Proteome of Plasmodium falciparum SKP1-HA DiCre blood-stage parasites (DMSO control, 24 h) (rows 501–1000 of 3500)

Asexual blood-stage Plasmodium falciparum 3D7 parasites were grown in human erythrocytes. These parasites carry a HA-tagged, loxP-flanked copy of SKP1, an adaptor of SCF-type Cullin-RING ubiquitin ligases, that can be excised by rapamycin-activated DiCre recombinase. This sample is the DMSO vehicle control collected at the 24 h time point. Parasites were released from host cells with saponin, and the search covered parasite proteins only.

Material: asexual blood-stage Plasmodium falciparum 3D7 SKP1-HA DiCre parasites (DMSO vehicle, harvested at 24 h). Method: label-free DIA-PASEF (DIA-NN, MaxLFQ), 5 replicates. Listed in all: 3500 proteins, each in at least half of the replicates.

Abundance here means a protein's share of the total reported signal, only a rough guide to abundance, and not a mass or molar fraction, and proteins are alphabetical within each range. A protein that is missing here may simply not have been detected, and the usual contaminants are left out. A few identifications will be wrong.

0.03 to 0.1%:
- Adss Adenylosuccinate synthetase
- CAM Calmodulin
- FP3 Falcipain-3
- MAL13P1.336 Uncharacterized protein MAL13P1.336
- PF13_0023 Probable DNA-directed RNA polymerase II subunit RPB11
- PF3D7_0102900 aspartate--tRNA ligase
- PF3D7_0114100 Pfmc-2TM Maurer's cleft two transmembrane protein
- PF3D7_0213100 Protein SIS1
- PF3D7_0214100 Protein transport protein SEC31
- PF3D7_0217800 40S ribosomal protein S26
- PF3D7_0219600 Replication factor C subunit 1
- PF3D7_0308500 Activator of Hsp90 ATPase, putative
- PF3D7_0308600 Pre-mRNA-processing factor 19
- PF3D7_0309500 asparagine synthase (glutamine-hydrolyzing)
- PF3D7_0318100 Stomatin-like protein, putative
- PF3D7_0405600 TMEM33 domain-containing protein, putative
- PF3D7_0413700 Lysine decarboxylase-like protein, putative
- PF3D7_0422500 Pre-mRNA-splicing helicase BRR2, putative
- PF3D7_0513600 Deoxyribodipyrimidine photo-lyase
- PF3D7_0515700 Glideosome-associated protein 40, putative
- PF3D7_0606700 Coatomer alpha subunit, putative
- PF3D7_0617000 Mitochondrial import receptor subunit TOM40, putative
- PF3D7_0622800 leucine--tRNA ligase
- PF3D7_0705700 40S ribosomal protein S29, putative
- PF3D7_0706000 Importin-7, putative
- PF3D7_0711500 Regulator of chromosome condensation, putative
- PF3D7_0720400 Apoptosis-inducing factor, putative
- PF3D7_0801800 Mannose-6-phosphate isomerase, putative
- PF3D7_0807500 Proteasome subunit alpha type-6, putative
- PF3D7_0807600 Uncharacterized protein
- PF3D7_0807800 26S proteasome regulatory subunit RPN10, putative
- PF3D7_0811400 Non-canonical E2 ubiquitin-conjugating enzyme C-terminal domain-containing protein
- PF3D7_0815200 Importin subunit beta, putative
- PF3D7_0816600 Chaperone protein ClpB1
- PF3D7_0817700 Rhoptry neck protein 5
- PF3D7_0903400 ATP-dependent RNA helicase DDX60, putative
- PF3D7_0907400 ATP-dependent protease ATPase subunit ClpY
- PF3D7_0922100 Ubiquitin-like protein, putative
- PF3D7_0923000 DNA-directed RNA polymerase II subunit RPB3, putative
- PF3D7_0931800 Proteasome subunit beta type-6, putative
- PF3D7_0934500 V-type proton ATPase subunit E, putative
- PF3D7_0935000 U2 small nuclear ribonucleoprotein B'', putative
- PF3D7_1006700 Uncharacterized protein
- PF3D7_1007700 AP2 domain transcription factor AP2-I
- PF3D7_1011400 Proteasome subunit beta
- PF3D7_1011700 UV excision repair protein RAD23
- PF3D7_1015200.2 cysteine--tRNA ligase
- PF3D7_1015800 Ribonucleoside-diphosphate reductase small chain, putative
- PF3D7_1025300 Aspartyl protease
- PF3D7_1026000 Uncharacterized protein
- PF3D7_1116000 Rhoptry neck protein 4
- PF3D7_1116500 Folate transporter 2
- PF3D7_1118300 Insulinase, putative
- PF3D7_1119000 Acyl-CoA-binding protein, putative
- PF3D7_1123400 Translation elongation factor EF-1, subunit alpha, putative
- PF3D7_1126900 Sm protein F
- PF3D7_1127000 Protein phosphatase, putative
- PF3D7_1128200 Multiprotein-bridging factor 1, putative
- PF3D7_1129400 rRNA (Cytosine-C(5))-methyltransferase, putative
- PF3D7_1135400 Uncharacterized protein
- PF3D7_1213700 DNA-directed RNA polymerases I, II, and III subunit RPABC3
- PF3D7_1216900 DNA-binding chaperone, putative
- PF3D7_1220900 Heterochromatin protein 1
- PF3D7_1225800 E1 ubiquitin-activating enzyme
- PF3D7_1230000 TBC domain-containing protein, putative
- PF3D7_1230700 Protein transport protein SEC13
- PF3D7_1234800 Splicing factor 3B subunit 3, putative
- PF3D7_1237900 Uncharacterized protein
- PF3D7_1238100 Calcyclin-binding protein
- PF3D7_1239600 hydroxyethylthiazole kinase
- PF3D7_1248700 Uncharacterized protein
- PF3D7_1302000 EMP1-trafficking protein
- PF3D7_1310500 ER membrane protein complex subunit 7, putative
- PF3D7_1310700 RNA-binding protein, putative
- PF3D7_1312700 Uncharacterized protein
- PF3D7_1314500 Transmembrane emp24 domain-containing protein, putative
- PF3D7_1327800 ribose-phosphate diphosphokinase
- PF3D7_1331700 glutamine--tRNA ligase
- PF3D7_1333400 AMMECR1 domain-containing protein
- PF3D7_1335100 Merozoite surface protein 7
- PF3D7_1336800 Nuclear migration protein nudC
- PF3D7_1350200 Small nuclear ribonucleoprotein E
- PF3D7_1353200 Membrane associated histidine-rich protein 2
- PF3D7_1354600 60S ribosomal protein L7-2, putative
- PF3D7_1360200 ER membrane protein complex subunit 3
- PF3D7_1366600 Signal recognition particle receptor subunit alpha, putative
- PF3D7_1367600 Ribosome biogenesis protein MRT4, putative
- PF3D7_1368200 ABC transporter E family member 1, putative
- PF3D7_1409800 CUGBP Elav-like family member 2, putative
- PF3D7_1417800 DNA replication licensing factor MCM2
- PF3D7_1421900 Copper transport protein
- PF3D7_1423000 Nucleolar GTP-binding protein 2
- PF3D7_1425900 Protein HGH1 N-terminal domain-containing protein
- PF3D7_1427300 t-SNARE coiled-coil homology domain-containing protein
- PF3D7_1433500 DNA topoisomerase 2
- PF3D7_1434600 Methionine aminopeptidase 2
- PF3D7_1447900 Multidrug resistance protein 2
- PF3D7_1450400 Zinc finger protein, putative
- PF3D7_1454700 6-phosphogluconate dehydrogenase, decarboxylating
- PF3D7_1461900 valine--tRNA ligase
- PF3D7_1473700 Nucleoporin NUP116/NSP116, putative
- PF92 Merozoite surface protein P92
- Q8I3A2
- TCTP Translationally-controlled tumor protein homolog
- TRX1 Thioredoxin 1

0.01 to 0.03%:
- CBP2 CX3CL1-binding protein 2
- CDPK1 Calcium-dependent protein kinase 1
- CLAG3.1 Cytoadherence-linked asexual protein 3.1
- DDX31 ATP-dependent DNA helicase DDX31
- EIF6 Eukaryotic translation initiation factor 6
- ERD2 ER lumen protein-retaining receptor
- FP1 Falcipain-1
- GAK GTP:AMP phosphotransferase
- GAP45 Glideosome-associated protein 45
- GluPho Bifunctional glucose-6-phosphate 1-dehydrogenase/6-phosphogluconolactonase
- GST Glutathione S-transferase
- IscS Cysteine desulfurase IscS
- LSM5 U6 snRNA-associated Sm-like protein LSm5
- MAL8P1.31 Anamorsin homolog
- MSP9 Merozoite surface protein 9
- PCNA2 Proliferating cell nuclear antigen 2
- PDX2 Pyridoxal 5'-phosphate synthase subunit PDX2
- PES Pescadillo homolog
- PF3D7_0102500 Erythrocyte binding antigen-181
- PF3D7_0103900 Parasite-infected erythrocyte surface protein
- PF3D7_0104500 Uncharacterized protein
- PF3D7_0106100 V-type proton ATPase subunit C
- PF3D7_0106800 Ras-related protein Rab-5C
- PF3D7_0108700 Secreted ookinete protein, putative
- PF3D7_0109400 Tubulin-specific chaperone A
- PF3D7_0109800 phenylalanine--tRNA ligase
- PF3D7_0110700 Chromatin assembly factor 1 protein WD40 domain, putative
- PF3D7_0111500 UMP-CMP kinase, putative
- PF3D7_0112200 Multidrug resistance-associated protein 1
- PF3D7_0113000 Glutamic acid-rich protein GARP
- PF3D7_0203700 Protein MAK16, putative
- PF3D7_0204200 Uncharacterized protein
- PF3D7_0204500 Aspartate aminotransferase
- PF3D7_0205500 DNA-directed RNA polymerase II 16 kDa subunit, putative
- PF3D7_0206700 Adenylosuccinate lyase
- PF3D7_0208200 KRR1 small subunit processome component
- PF3D7_0212300 Eukaryotic peptide chain release factor subunit 1
- PF3D7_0212400 Uncharacterized protein
- PF3D7_0215700 DNA-directed RNA polymerase subunit beta
- PF3D7_0217100 ATP synthase subunit alpha
- PF3D7_0217900 HotDog ACOT-type domain-containing protein
- PF3D7_0218000 Replication factor C subunit 2, putative
- PF3D7_0218500 Small nuclear ribonucleoprotein Sm D2
- PF3D7_0219400.1 Ribosome associated membrane protein RAMP4, putative
- PF3D7_0303000 Vesicle-fusing ATPase
- PF3D7_0303300 DNA-directed RNA polymerases I, II, and III subunit RPABC2, putative
- PF3D7_0303700 Dihydrolipoamide acetyltransferase component of pyruvate dehydrogenase complex
- PF3D7_0304200 EH domain-containing protein
- PF3D7_0305200 GRIP and coiled-coil domain-containing protein
- PF3D7_0305300 Transporter, putative
- PF3D7_0305700 Ubiquitin-conjugating enzyme E2, putative
- PF3D7_0306200 Activator of Hsp90 ATPase
- PF3D7_0306400 Glycerol-3-phosphate dehydrogenase
- PF3D7_0308900 Splicing factor 3B subunit 1, putative
- PF3D7_0310300 Phosphoglycerate mutase, putative
- PF3D7_0310400 N-acetylgalactosaminide beta-1,3-galactosyltransferase
- PF3D7_0310500 ATP-dependent RNA helicase DHX57, putative
- PF3D7_0312300 26S proteasome regulatory subunit RPN12, putative
- PF3D7_0312400 Glycogen synthase kinase 3
- PF3D7_0314000 HSP20-like chaperone, putative
- PF3D7_0314100.1 Vesicle transport v-SNARE protein, putative
- PF3D7_0316700 Protein YOP1, putative
- PF3D7_0317200 non-specific serine/threonine protein kinase
- PF3D7_0318200 DNA-directed RNA polymerase subunit
- PF3D7_0320100 Protein transport protein SEC22
- PF3D7_0323000 Translation machinery-associated protein 7, putative
- PF3D7_0402400 Uncharacterized protein
- PF3D7_0403700 Pre-mRNA-splicing factor CLF1, putative
- PF3D7_0406400 hydroxyacylglutathione hydrolase
- PF3D7_0407200 peptidyl-tRNA hydrolase
- PF3D7_0409400 Chaperone protein DnaJ
- PF3D7_0410900 Uncharacterized protein
- PF3D7_0413500 Serine/threonine-protein phosphatase PGAM5, mitochondrial
- PF3D7_0413900 Ubiquitin carboxyl-terminal hydrolase
- PF3D7_0415500 Nuclear cap-binding protein subunit 2
- PF3D7_0415700 Uncharacterized protein
- PF3D7_0417200 Bifunctional dihydrofolate reductase-thymidylate synthase
- PF3D7_0422100 Transmembrane emp24 domain-containing protein, putative
- PF3D7_0422700 RNA helicase
- PF3D7_0423500 Glideosome associated protein with multiple membrane spans 2
- PF3D7_0502400 Merozoite surface protein 8
- PF3D7_0504600 3-methyl-2-oxobutanoate dehydrogenase (2-methylpropanoyl-transferring)
- PF3D7_0505700 Uncharacterized protein
- PF3D7_0505900 Mediator of RNA polymerase II transcription subunit 11, putative
- PF3D7_0506900 Rhomboid-like protease
- PF3D7_0507600 Protein CAF40, putative
- PF3D7_0507700 Nuclear protein localization protein 4, putative
- PF3D7_0508300 Triose phosphate transporter
- PF3D7_0509400 DNA-directed RNA polymerase subunit
- PF3D7_0513800 Ras-related protein Rab-1A
- PF3D7_0515000 Pre-mRNA-splicing factor CWC2, putative
- PF3D7_0519000 Histone RNA hairpin-binding protein, putative
- PF3D7_0520300 U6 snRNA-associated Sm-like protein LSm2
- PF3D7_0520400 Single-stranded DNA-binding protein, putative
- PF3D7_0520600 Bis(5'-nucleosyl)-tetraphosphatase [asymmetrical]
- PF3D7_0520700 CDC73 domain-containing protein, putative
- PF3D7_0523100 Mitochondrial-processing peptidase subunit alpha, putative
- PF3D7_0523400 DnaJ protein, putative
- PF3D7_0524400 Ribosome-interacting GTPase 1, putative
- PF3D7_0524700 Mitochondrial import receptor subunit TOM22, putative
- PF3D7_0525800 Inner membrane complex protein 1g, putative
- PF3D7_0526900 Transmembrane emp24 domain-containing protein, putative
- PF3D7_0527000 DNA replication licensing factor MCM3
- PF3D7_0527100 Ubiquitin-conjugating enzyme E2 N, putative
- PF3D7_0527200 Ubiquitin carboxyl-terminal hydrolase
- PF3D7_0528100 AP complex subunit beta
- PF3D7_0528800 Nucleolar preribosomal GTPase, putative
- PF3D7_0602200 MYND-type zinc finger protein, putative
- PF3D7_0606500 Polypyrimidine tract-binding protein, putative
- PF3D7_0606600 WD repeat-containing protein
- PF3D7_0606800 VFT protein
- PF3D7_0606900 Glutaredoxin-like protein
- PF3D7_0608310 Sorting assembly machinery 50 kDa subunit, putative
- PF3D7_0609000 Nucleoporin NUP637, putative
- PF3D7_0610500 peptidyl-tRNA hydrolase
- PF3D7_0610900 Transcription elongation factor SPT5, putative
- PF3D7_0611400 SWIB/MDM2 domain-containing protein
- PF3D7_0612900 Nucleolar GTP-binding protein 1
- PF3D7_0614300 Major facilitator superfamily-related transporter, putative
- PF3D7_0616800 Malate:quinone oxidoreductase
- PF3D7_0617900 Histone H3
- PF3D7_0618700 Trafficking protein particle complex subunit 6A, putative
- PF3D7_0619500 Acyl-CoA synthetase
- PF3D7_0621300 mRNA-binding protein PUF3
- PF3D7_0622200 Threonylcarbamoyladenosine tRNA methylthiotransferase
- PF3D7_0623100 Nuclear polyadenylated RNA-binding protein NAB2, putative
- PF3D7_0625400 Uncharacterized protein
- PF3D7_0626000 Uncharacterized protein
- PF3D7_0626700 ATPase
- PF3D7_0627700 Transportin
- PF3D7_0629400 Polyadenylate-binding protein 3, putative
- PF3D7_0700800 Pfmc-2TM Maurer's cleft two transmembrane protein
- PF3D7_0701600 Pfmc-2TM Maurer's cleft two transmembrane protein
- PF3D7_0705400 DNA helicase
- PF3D7_0706400 Ribosomal protein L37
- PF3D7_0707300 Rhoptry-associated membrane antigen
- PF3D7_0707700 E3 ubiquitin-protein ligase CHIP
- PF3D7_0707900 Ribosome biogenesis protein NSA2 homolog
- PF3D7_0710100 Uncharacterized protein
- PF3D7_0713700 Transmembrane protein
- PF3D7_0718500 Prefoldin subunit 3
- PF3D7_0723800 NE-rich protein
- PF3D7_0725300 WD repeat-containing protein
- PF3D7_0729300 60S ribosomal export protein NMD3, putative
- PF3D7_0731100 EMP1-trafficking protein
- PF3D7_0803700 Tubulin gamma chain
- PF3D7_0805500 Uncharacterized protein
- PF3D7_0807200 Uncharacterized protein
- PF3D7_0812500 peptidylprolyl isomerase
- PF3D7_0817300 Asparagine-rich antigen
- PF3D7_0817500 Histidine triad nucleotide-binding protein 1
- PF3D7_0819500 DUF155 domain-containing protein
- PF3D7_0821600 Polyribonucleotide 5'-hydroxyl-kinase Clp1, putative
- PF3D7_0821800 Protein transport protein Sec61 subunit beta
- PF3D7_0823300 histone acetyltransferase
- PF3D7_0823900 Dicarboxylate/tricarboxylate carrier
- PF3D7_0826100 HECT-type E3 ubiquitin transferase
- PF3D7_0829200 Prohibitin
- PF3D7_0832200.1 Plasmodium RESA N-terminal domain-containing protein
- PF3D7_0903100 Protein RER1
- PF3D7_0904000 GTPase-activating protein, putative
- PF3D7_0904800 Replication protein A1, small
- PF3D7_0904900 Copper-transporting ATPase
- PF3D7_0905100 Nucleoporin NUP221, putative
- PF3D7_0905800 TFIIS N-terminal domain-containing protein
- PF3D7_0905900 Coatomer subunit beta'
- PF3D7_0906600 Zinc finger protein, putative
- PF3D7_0907000 Uncharacterized protein
- PF3D7_0907600 Translation initiation factor SUI1, putative
- PF3D7_0909300 Apoptosis-related protein
- PF3D7_0909400 Exoribonuclease, putative
- PF3D7_0910100 Exportin-7, putative
- PF3D7_0912500 SAP domain-containing protein, putative
- PF3D7_0913000 DUF2423 domain-containing protein
- PF3D7_0913400 Translation elongation factor P/YeiP central domain-containing protein
- PF3D7_0914200 Phospholipid or glycerol acyltransferase, putative
- PF3D7_0917600 RNA helicase
- PF3D7_0918900 glutamate--cysteine ligase
- PF3D7_0919700 Pyridoxal phosphate homeostasis protein
- PF3D7_0925700 Histone deacetylase
- PF3D7_0926400 Monocarboxylate transporter, putative
- PF3D7_0926700 Glutamine-dependent NAD(+) synthetase, putative
- PF3D7_0927900 Phosphatidylserine decarboxylase proenzyme
- PF3D7_0931400 PUB domain-containing protein, putative
- PF3D7_0932800 Importin alpha re-exporter, putative
- PF3D7_0934700 UBX domain-containing protein, putative
- PF3D7_0934800 cAMP-dependent protein kinase catalytic subunit
- PF3D7_1001900 Pv-fam-h protein
- PF3D7_1003600 Inner membrane complex protein 1c, putative
- PF3D7_1003800 U5 small nuclear ribonucleoprotein component, putative
- PF3D7_1012500 Phosphoglucomutase, putative
- PF3D7_1014600 Transcriptional coactivator ADA2
- PF3D7_1017900 26S proteasome regulatory subunit p55, putative
- PF3D7_1019000 Eukaryotic translation initiation factor subunit eIF2A, putative
- PF3D7_1020700 RNA cytidine acetyltransferase
- PF3D7_1021400 Transmembrane 9 superfamily member
- PF3D7_1021500 ATP-dependent RNA helicase
- PF3D7_1021600 Deoxyribose-phosphate aldolase, putative
- PF3D7_1023900 Chromodomain-helicase-DNA-binding protein 1 homolog, putative
- PF3D7_1024800 Exported protein 3
- PF3D7_1025000 EF-hand calcium-binding domain-containing protein, putative
- PF3D7_1027100 U3 small nucleolar ribonucleoprotein protein MPP10, putative
- PF3D7_1030100 RNA helicase
- PF3D7_1030500 26S proteasome regulatory subunit RPN9, putative
- PF3D7_1032500 Derlin
- PF3D7_1032900 RNA polymerase II-associated protein 1, putative
- PF3D7_1033100 S-adenosylmethionine decarboxylase/ornithine decarboxylase
- PF3D7_1033700 Bromodomain protein 1
- PF3D7_1037100 pyruvate kinase
- PF3D7_1037700 Enhancer of rudimentary homolog
- PF3D7_1103600 Actin-like protein, putative
- PF3D7_1103800 CCR4-NOT transcription complex subunit 1, putative
- PF3D7_1104000 Phenylalanine--tRNA ligase beta subunit
- PF3D7_1104100 Syntaxin, Qa-SNARE family
- PF3D7_1107800 AP2 domain transcription factor, putative
- PF3D7_1112500 RNA transcription, translation and transport factor protein, putative
- PF3D7_1113100 Protein tyrosine phosphatase
- PF3D7_1113300 UDP-galactose transporter, putative
- PF3D7_1115800 Uncharacterized protein
- PF3D7_1116400 Guanine nucleotide-exchange factor SEC12
- PF3D7_1119300 Splicing factor U2AF small subunit, putative
- PF3D7_1119600 ATP-dependent zinc metalloprotease FTSH, putative
- PF3D7_1120400 Alpha/beta hydrolase fold domain containing protein, putative
- PF3D7_1124300 Uncharacterized protein
- PF3D7_1124800 Ribosome biogenesis regulatory protein
- PF3D7_1125400 Mitochondrial import inner membrane translocase subunit TIM44, putative
- PF3D7_1126500 WD repeat-containing protein, putative
- PF3D7_1127100 Deoxyuridine 5'-triphosphate nucleotidohydrolase
- PF3D7_1128100 Prefoldin subunit 5, putative
- PF3D7_1129600 Phosphatidylinositol-4-phosphate 5-kinase, putative
- PF3D7_1131100 Serpentine receptor, putative
- PF3D7_1132300 CST complex subunit STN1
- PF3D7_1133400 Apical membrane antigen 1
- PF3D7_1134800 Coatomer subunit delta
- PF3D7_1136400 Signal recognition particle subunit SRP72, putative
- PF3D7_1137400 UVB-resistance protein UVR8 homologue
- PF3D7_1143300 DNA-directed RNA polymerases I and III subunit RPAC1, putative
- PF3D7_1143400 Eukaryotic translation initiation factor 4C
- PF3D7_1145100 Coatomer subunit gamma
- PF3D7_1146000 Ribosome assembly protein 4, putative
- PF3D7_1148700 Plasmodium RESA N-terminal domain-containing protein
- PF3D7_1200700 Acyl-CoA synthetase
- PF3D7_1208600 Mitochondrial import inner membrane translocase subunit
- PF3D7_1210600 Kelch domain-containing protein
- PF3D7_1212900 Bromodomain protein 2, putative
- PF3D7_1216300 Signal recognition particle subunit SRP19
- PF3D7_1218600 arginine--tRNA ligase
- PF3D7_1223400 Phospholipid-transporting ATPase, putative
- PF3D7_1224000 GTP cyclohydrolase 1
- PF3D7_1224500 Histone chaperone ASF1, putative
- PF3D7_1226700 U3 small nucleolar RNA-interacting protein 2, putative
- PF3D7_1226900 Parasitophorous vacuolar protein 2
- PF3D7_1227100 RNA helicase
- PF3D7_1227800 Elongator complex protein 3, putative
- PF3D7_1229100 Multidrug resistance-associated protein 2
- PF3D7_1229300 Rhoptry protein
- PF3D7_1230400 ATP-dependent protease subunit ClpQ
- PF3D7_1231500 Mitosis protein dim1, putative
- PF3D7_1235300 CCR4-NOT transcription complex subunit 4, putative
- PF3D7_1235700 ATP synthase subunit beta
- PF3D7_1237200 Uncharacterized protein
- PF3D7_1241700 Replication factor C subunit 4, putative
- PF3D7_1241800 ATP-dependent RNA helicase
- PF3D7_1244100 N-alpha-acetyltransferase 15, NatA auxiliary subunit, putative
- PF3D7_1244800 Translation machinery-associated protein 46, putative
- PF3D7_1249100 THUMP domain-containing protein
- PF3D7_1301600 Erythrocyte binding antigen-140
- PF3D7_1302100 Gamete antigen 27/25
- PF3D7_1305900 Uncharacterized protein
- PF3D7_1306600 V-type proton ATPase subunit H
- PF3D7_1309500 H/ACA ribonucleoprotein complex subunit
- PF3D7_1311400 AP-1 complex subunit mu-1
- PF3D7_1312600 2-oxoisovalerate dehydrogenase subunit alpha
- PF3D7_1313900 Ankyrin-repeat protein, putative
- PF3D7_1315400 Zinc finger (CCCH type) protein, putative
- PF3D7_1317000 U4/U6.U5 tri-snRNP-associated protein 2, putative
- PF3D7_1317100 DNA helicase
- PF3D7_1317400 Zinc finger protein, putative
- PF3D7_1317700 Uncharacterized protein
- PF3D7_1319300 tRNA (guanine(26)-N(2))-dimethyltransferase
- PF3D7_1320000 Golgi protein 1
- PF3D7_1320800 dihydrolipoyllysine-residue succinyltransferase
- PF3D7_1320900 RNA-binding protein, putative
- PF3D7_1321700 Splicing factor 1
- PF3D7_1323600 Uncharacterized protein
- PF3D7_1324700 SNARE protein, putative
- PF3D7_1325000 U6 snRNA-associated Sm-like protein LSm6, putative
- PF3D7_1328300 Uncharacterized protein
- PF3D7_1329100 Myosin F, putative
- PF3D7_1330400.1 ER lumen protein retaining receptor 1, putative
- PF3D7_1330600 Elongation factor Tu
- PF3D7_1331600 very-long-chain (3R)-3-hydroxyacyl-CoA dehydratase
- PF3D7_1333300 Transmembrane emp24 domain-containing protein, putative
- PF3D7_1334200 Chaperone binding protein, putative
- PF3D7_1334500 MSP7-like protein
- PF3D7_1336900 tryptophan--tRNA ligase
- PF3D7_1338100 26S proteasome regulatory subunit RPN3, putative
- PF3D7_1340300 Nucleolar complex protein 2, putative
- PF3D7_1340600 RNA lariat debranching enzyme, putative
- PF3D7_1340900 Phosphate transporter
- PF3D7_1342400 Casein kinase II subunit beta
- PF3D7_1348400 Uncharacterized protein
- PF3D7_1352400 Uncharacterized protein
- PF3D7_1354300 Putative rRNA methyltransferase
- PF3D7_1354400 V-type proton ATPase 21 kDa proteolipid subunit, putative
- PF3D7_1355100 DNA replication licensing factor MCM6
- PF3D7_1358100 Sas10 domain-containing protein, putative
- PF3D7_1358500 Zinc finger protein, putative
- PF3D7_1361100 Protein transport protein Sec24A
- PF3D7_1361800 Glideosome-associated connector
- PF3D7_1362300 Calcium load-activated calcium channel
- PF3D7_1364800 DNA-directed RNA polymerases I, II, and III subunit RPABC1, putative
- PF3D7_1365500 Aminomethyltransferase, mitochondrial, putative
- PF3D7_1366300 Uncharacterized protein
- PF3D7_1366800 Phosphatidylserine synthase, putative
- PF3D7_1367100 U1 small nuclear ribonucleoprotein 70 kDa homolog, putative
- PF3D7_1367700 Alanine--tRNA ligase
- PF3D7_1368100 26S proteasome regulatory subunit RPN11, putative
- PF3D7_1368600 Mitochondrial import inner membrane translocase subunit
- PF3D7_1368900 Arabinogalactan protein
- PF3D7_1369500 Uncharacterized protein
- PF3D7_1369700 U2 small nuclear ribonucleoprotein A', putative
- PF3D7_1401200 Lipoprotein
- PF3D7_1401600 Plasmodium RESA N-terminal domain-containing protein
- PF3D7_1402300 26S proteasome regulatory subunit RPN6
- PF3D7_1404100 Cytochrome c, putative
- PF3D7_1405600 Ribonucleoside-diphosphate reductase small chain, putative
- PF3D7_1405800 Ribosome biogenesis protein BOP1 homolog
- PF3D7_1405900 RNA-binding protein, putative
- PF3D7_1406800 Glideosome associated protein with multiple membrane spans 3
- PF3D7_1407200 t-SNARE coiled-coil homology domain-containing protein
- PF3D7_1408500 Uncharacterized protein
- PF3D7_1409400 COPI associated protein
- PF3D7_1410200 CTP synthase
- PF3D7_1413900 DnaJ protein, putative
- PF3D7_1414000 26S proteasome regulatory subunit RPN13, putative
- PF3D7_1414400 Serine/threonine-protein phosphatase
- PF3D7_1414800 Sm protein B
- PF3D7_1415300 RNA-binding protein Nova-1, putative
- PF3D7_1416900 Prefoldin subunit 2, putative
- PF3D7_1417200 NOT family protein, putative
- PF3D7_1418000 Ubiquitin fusion degradation protein 1, putative
- PF3D7_1420400 glycine--tRNA ligase
- PF3D7_1426200 type I protein arginine methyltransferase
- PF3D7_1429800 Coatomer subunit beta, putative
- PF3D7_1435400 ER membrane protein complex subunit 4
- PF3D7_1437200 Ribonucleoside-diphosphate reductase
- PF3D7_1438000 Eukaryotic translation initiation factor 2A
- PF3D7_1438500 Cleavage and polyadenylation specificity factor subunit 3, putative
- PF3D7_1442100 Replication factor A protein 3, putative
- PF3D7_1443900 Heat shock protein 90, putative
- PF3D7_1445100 histidine--tRNA ligase
- PF3D7_1445200 ATP-dependent RNA helicase
- PF3D7_1446500 Nucleoporin NUP313, putative
- PF3D7_1446600 Centrin-2
- PF3D7_1447700 Phospholipid/glycerol acyltransferase domain-containing protein
- PF3D7_1450100 Signal recognition particle 54 kDa protein
- PF3D7_1452000 Rhoptry neck protein 2
- PF3D7_1454200 Uncharacterized protein
- PF3D7_1455500 AP-1 complex subunit gamma, putative
- PF3D7_1457400 Uncharacterized protein
- PF3D7_1457700 Large ribosomal subunit nuclear export factor, putative
- PF3D7_1458400 Aminodeoxychorismate lyase
- PF3D7_1459000 RNA helicase
- PF3D7_1459600 ENTH domain-containing protein
- PF3D7_1460600 Inner membrane complex sub-compartment protein 3
- PF3D7_1464900 ATP-dependent zinc metalloprotease FTSH, putative
- PF3D7_1466700 60S ribosome subunit biogenesis protein NIP7 homolog
- PF3D7_1466800 Uncharacterized protein
- PF3D7_1466900 Rhoptry protein
- PF3D7_1468900 Zinc finger protein, putative
- PF3D7_1471200 Inorganic anion exchanger, inorganic anion antiporter
- PF3D7_1472900 Dihydroorotase, putative
- PF3D7_1476300 Plasmodium RESA N-terminal domain-containing protein
- PF3D7_1477300 Uncharacterized protein
- PF3D7_1477700 Plasmodium RESA N-terminal domain-containing protein
- PF3D7_1478600 EMP1-trafficking protein
- PFD0725c ATPase ASNA1 homolog
- PFD6 Probable prefoldin subunit 6
- PFE0570w MATH and LRR domain-containing protein PFE0570w
- pfsec23 Protein transport protein SEC23
- PLSCR Phospholipid scramblase
- PMV Plasmepsin V
- Q8I298
- Q8II87
- Q8IJK2
- RPL37A Large ribosomal subunit protein eL43
- RPL44 Large ribosomal subunit protein eL42
- SEC11 Signal peptidase complex catalytic subunit SEC11
- SERA5 Serine-repeat antigen protein 5
- SODB Superoxide dismutase [Fe]
- SPC25 Signal peptidase complex subunit 2
- TEX1 Trophozoite exported protein 1
- TRXR Thioredoxin reductase
- UCHL3 Ubiquitin carboxyl-terminal hydrolase UCHL3